Title: Early-passage human HAP1 NUP58 hypomorphic mutant clones compared with empty-vector controls

NUP58 is an essential FG-repeat nucleoporin that partners with NUP54 and NUP62 in the central channel of the nuclear pore complex. Near-haploid HAP1 cells were edited with CRISPR-Cas9 to produce viable clones with damaged, partially functional NUP58 alleles. These clones were compared shortly after isolation with cells transfected with a Cas9 vector carrying no guide RNAs.

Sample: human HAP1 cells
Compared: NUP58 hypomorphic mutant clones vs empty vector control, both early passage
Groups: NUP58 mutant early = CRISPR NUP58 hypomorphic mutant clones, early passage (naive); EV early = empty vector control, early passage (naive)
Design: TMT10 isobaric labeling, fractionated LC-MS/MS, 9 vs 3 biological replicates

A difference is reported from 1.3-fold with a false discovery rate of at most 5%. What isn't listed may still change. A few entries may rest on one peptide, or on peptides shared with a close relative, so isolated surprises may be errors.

Of 7237 proteins compared, 58 were higher and 56 lower in “NUP58 mutant early” than in “EV early”.

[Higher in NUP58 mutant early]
gene,accession,protein,fold,same_direction_in,q
THNSL2,A8K0C1,Threonine synthase-like 2,6.3x,6/6,0.04
PRAME,A0A0G2JRX7,Melanoma antigen preferentially-expressed in tumors,2.5x,6/6,0.05
SYT1,P21579,Synaptotagmin-1,2.3x,9/9,0.01
TMEM35A,Q53FP2,Novel acetylcholine receptor chaperone,2.1x,9/9,0.001
CCND1,P24385,G1/S-specific cyclin-D1,2x,9/9,0.04
RASSF1,Q9NS23,Ras association domain-containing protein 1,1.8x,6/6,0.03
BTN2A1,Q7KYR7,Butyrophilin subfamily 2 member A1,1.8x,6/6,0.04
NDUFA7,O95182,NADH dehydrogenase [ubiquinone] 1 alpha subcomplex subunit 7,1.7x,9/9,0.03
CAPN5,A0A087X0C8,Calpain-5,1.6x,9/9,0.003
TRPM4,Q8TD43,Transient receptor potential cation channel subfamily M member 4,1.6x,9/9,0.009
NDUFS4,O43181,"NADH dehydrogenase [ubiquinone] iron-sulfur protein 4, mitochondrial",1.6x,9/9,0.04
TNPO1,Q92973,Transportin-1,1.6x,9/9,0.001
CDKN1B,E7ES52,Cyclin-dependent kinase inhibitor 1B,1.6x,9/9,0.02
KPNA4,O00629,Importin subunit alpha-3,1.6x,9/9,0.003
VEZF1,J3QSH4,Vascular endothelial zinc finger 1,1.5x,9/9,0.03
CDR2,Q01850,Cerebellar degeneration-related protein 2,1.5x,6/6,0.04
TNPO2,O14787,Transportin-2,1.5x,9/9,0.0004
OGA,O60502,Protein O-GlcNAcase,1.5x,9/9,0.0008
ATE1,H0Y5C2,Arginyl-tRNA--protein transferase 1,1.5x,9/9,0.007
ACAD10,Q6JQN1,Acyl-CoA dehydrogenase family member 10,1.4x,9/9,0.05
SEPTIN3,Q9UH03,Neuronal-specific septin-3,1.4x,6/6,0.009
MACF1,E9PLY5,"Microtubule-actin cross-linking factor 1, isoforms 1/2/3/5",1.4x,9/9,0.03
EIF5A2,C9J7B5,Eukaryotic translation initiation factor 5A,1.4x,9/9,0.01
SUV39H2,H0Y306,Histone-lysine N-methyltransferase SUV39H2,1.4x,6/6,0.04
AURKAIP1,Q9NWT8,Small ribosomal subunit protein mS38,1.4x,9/9,0.007
UQCRB,P14927,Cytochrome b-c1 complex subunit 7,1.4x,9/9,0.04
OGFOD2,Q6N063,2-oxoglutarate and iron-dependent oxygenase domain-containing protein 2,1.4x,9/9,0.02
TXNIP,Q9H3M7,Thioredoxin-interacting protein,1.4x,6/6,0.02
MRPL2,Q5T653,Large ribosomal subunit protein uL2m,1.4x,9/9,0.04
ARMCX3,Q9UH62,Armadillo repeat-containing X-linked protein 3,1.4x,9/9,0.01
FBXO2,Q9UK22,F-box only protein 2,1.4x,9/9,0.03
LETMD1,F8VZA2,LETM1 domain-containing protein 1,1.4x,9/9,0.008
MRPL15,Q9P015,Large ribosomal subunit protein uL15m,1.4x,9/9,0.05
SLC25A20,O43772,Mitochondrial carnitine/acylcarnitine carrier protein,1.4x,9/9,0.02
NRP1,E9PEP6,Neuropilin-1,1.4x,9/9,0.05
CNNM4,Q6P4Q7,Metal transporter CNNM4,1.4x,9/9,0.008
MRPS12,O15235,Small ribosomal subunit protein uS12m,1.4x,9/9,0.03
NDUFA2,O43678,NADH dehydrogenase [ubiquinone] 1 alpha subcomplex subunit 2,1.4x,9/9,0.05
MRPL24,Q96A35,Large ribosomal subunit protein uL24m,1.3x,9/9,0.04
PHPT1,Q9NRX4,14 kDa phosphohistidine phosphatase,1.3x,9/9,0.007
CBX1,B5MD17,Chromobox protein homolog 1,1.3x,9/9,0.03
LRRC8D,Q7L1W4,Volume-regulated anion channel subunit LRRC8D,1.3x,9/9,0.02
AMOT,Q4VCS5,Angiomotin,1.3x,9/9,0.03
MRM1,Q6IN84,"rRNA methyltransferase 1, mitochondrial",1.3x,9/9,0.02
SOD2,A0A0C4DFU2,Superoxide dismutase,1.3x,9/9,0.05
MRPS21,P82921,Small ribosomal subunit protein bS21m,1.3x,9/9,0.03
PLS3,P13797,Plastin-3,1.3x,9/9,0.02
ZNF185,O15231,Zinc finger protein 185,1.3x,9/9,0.04
MYL6B,P14649,Myosin light chain 6B,1.3x,9/9,0.05
TPPP,O94811,Tubulin polymerization-promoting protein,1.3x,9/9,0.03
NXF1,Q9UBU9,Nuclear RNA export factor 1,1.3x,9/9,0.009
URI1,O94763,Unconventional prefoldin RPB5 interactor 1,1.3x,9/9,0.03
DCLK2,A0A0U1RR70,Serine/threonine-protein kinase DCLK2,1.3x,9/9,0.02
SIAE,Q9HAT2,Sialate O-acetylesterase,1.3x,9/9,0.03
DDB2,Q92466,DNA damage-binding protein 2,1.3x,9/9,0.03
PRKAB1,Q9Y478,5'-AMP-activated protein kinase subunit beta-1,1.3x,6/6,0.05
ECI1,P42126,"Enoyl-CoA delta isomerase 1, mitochondrial",1.3x,9/9,0.03
TVP23C-CDRT4,A0A0A6YYB9,Golgi apparatus membrane protein TVP23 homolog,1.3x,9/9,0.05

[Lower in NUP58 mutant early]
gene_name,protein_id,name,fold,same_direction_in,q
NUP58,H7BYF2,Nucleoporin p58/p45,3.2x,9/9,2e-05
ANXA1,P04083,Annexin A1,2x,9/9,0.02
NUP54,Q7Z3B4,Nucleoporin p54,2x,9/9,0.0002
RPL22L1,C9JYQ9,60S ribosomal protein L22-like 1,2x,9/9,0.03
ITM2A,O43736,Integral membrane protein 2A,1.7x,9/9,0.007
IVNS1ABP,Q9Y6Y0,Influenza virus NS1A-binding protein,1.7x,9/9,0.02
MARCKSL1,P49006,MARCKS-related protein,1.6x,6/6,0.04
EPM2AIP1,Q7L775,EPM2A-interacting protein 1,1.6x,9/9,0.03
JAM2,H0YEX9,Junctional adhesion molecule B,1.5x,9/9,0.03
KIF11,P52732,Kinesin-like protein KIF11,1.5x,9/9,0.003
SPC25,Q9HBM1,Kinetochore protein Spc25,1.5x,9/9,0.02
TACC3,Q9Y6A5,Transforming acidic coiled-coil-containing protein 3,1.5x,9/9,0.009
AMD1,B4DZ60,S-adenosylmethionine decarboxylase proenzyme,1.5x,6/6,0.04
SMN1,E7EQZ4,Survival motor neuron protein,1.5x,9/9,0.009
RRM2,P31350,Ribonucleoside-diphosphate reductase subunit M2,1.5x,9/9,0.02
ZCCHC3,Q9NUD5,Zinc finger CCHC domain-containing protein 3,1.5x,9/9,0.007
ADI1,Q9BV57,Acireductone dioxygenase,1.5x,9/9,0.003
RANBP6,O60518,Ran-binding protein 6,1.5x,9/9,0.003
NUP93,Q8N1F7,Nuclear pore complex protein Nup93,1.4x,9/9,0.02
SERPINB9,P50453,Serpin B9,1.4x,9/9,0.04
DHRS1,Q96LJ7,Dehydrogenase/reductase SDR family member 1,1.4x,9/9,0.02
MAOA,P21397,Amine oxidase [flavin-containing] A,1.4x,9/9,0.04
PPARD,Q03181,Peroxisome proliferator-activated receptor delta,1.4x,6/6,0.04
GPAT3,Q53EU6,Glycerol-3-phosphate acyltransferase 3,1.4x,9/9,0.04
AMMECR1,Q9Y4X0,Nuclear protein AMMECR1,1.4x,9/9,0.03
DIAPH3,Q9NSV4,Protein diaphanous homolog 3,1.4x,9/9,0.009
STXBP1,P61764,Syntaxin-binding protein 1,1.4x,9/9,0.01
DIRAS1,K7EN06,GTP-binding protein Di-Ras1,1.4x,9/9,0.03
RAB18,Q9NP72,Ras-related protein Rab-18,1.4x,9/9,0.03
CDC16,Q13042,Cell division cycle protein 16 homolog,1.4x,9/9,0.03
FTSJ1,Q9UET6,tRNA (cytidine(32)/guanosine(34)-2'-O)-methyltransferase,1.4x,6/6,0.04
CD81,A6NMH8,Tetraspanin,1.4x,9/9,0.02
WWP2,O00308,NEDD4-like E3 ubiquitin-protein ligase WWP2,1.4x,9/9,0.03
TCEAL4,Q96EI5,Transcription elongation factor A protein-like 4,1.4x,9/9,0.02
CLDN3,O15551,Claudin-3,1.4x,9/9,0.03
CENPH,Q9H3R5,Centromere protein H,1.4x,9/9,0.007
KLRG2,A4D1S0,Killer cell lectin-like receptor subfamily G member 2,1.4x,9/9,0.007
KEAP1,Q14145,Kelch-like ECH-associated protein 1,1.4x,9/9,0.02
HMMR,O75330,Hyaluronan mediated motility receptor,1.3x,9/9,0.02
ECD,O95905,Protein ecdysoneless homolog,1.3x,9/9,0.03
FERMT2,Q96AC1,Fermitin family homolog 2,1.3x,9/9,0.009
HAUS4,Q9H6D7,HAUS augmin-like complex subunit 4,1.3x,9/9,0.01
GPRASP2,Q96D09,G-protein coupled receptor-associated sorting protein 2,1.3x,9/9,0.005
AKT2,P31751,RAC-beta serine/threonine-protein kinase,1.3x,9/9,0.01
UHRF1,Q96T88,E3 ubiquitin-protein ligase UHRF1,1.3x,9/9,0.03
MTHFS,P49914,5-formyltetrahydrofolate cyclo-ligase,1.3x,9/9,0.05
GPX7,Q96SL4,Glutathione peroxidase 7,1.3x,9/9,0.01
NTMT1,Q9BV86,N-terminal Xaa-Pro-Lys N-methyltransferase 1,1.3x,9/9,0.02
BUB1B,O60566,Mitotic checkpoint serine/threonine-protein kinase BUB1 beta,1.3x,9/9,0.01
NUF2,E9PP32,Kinetochore protein Nuf2,1.3x,9/9,0.008
PCNA,P12004,Proliferating cell nuclear antigen,1.3x,9/9,0.02
MELK,Q14680,Maternal embryonic leucine zipper kinase,1.3x,9/9,0.003
SNX18,Q96RF0,Sorting nexin-18,1.3x,9/9,0.02
GPC4,O75487,Glypican-4,1.3x,9/9,0.03
MTHFD2L,Q9H903,"Bifunctional methylenetetrahydrofolate dehydrogenase/cyclohydrolase 2, mitochondrial",1.3x,8/9,0.02
DNAJC8,O75937,DnaJ homolog subfamily C member 8,1.3x,9/9,0.009

NUP58 is the most strongly reduced protein, and its partner NUP54 and the scaffold nucleoporin NUP93 also fall. Several nuclear transport receptors (importin alpha-3/KPNA4, transportin-1 and transportin-2) rise modestly, consistent with karyopherin upregulation as an early response to a weakened pore. The mutant group combines several independently derived clones, and lower levels of mitotic and kinetochore proteins such as KIF11, SPC25 and NUF2, and of the S-phase enzyme RRM2, may partly reflect their slower growth.